## Oryza sativa Os02g0137400 Os02g0137400 protein

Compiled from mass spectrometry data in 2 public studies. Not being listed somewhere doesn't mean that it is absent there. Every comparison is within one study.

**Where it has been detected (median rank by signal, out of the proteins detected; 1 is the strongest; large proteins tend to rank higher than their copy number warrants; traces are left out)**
• shoot [no. 730 of 4300 (1 study)]
• shoot (Oryza sativa with Rhizoctonia solani) [no. 750 of 4300 (1 study)]
• seedling [no. 1800 of 4200 (1 study)]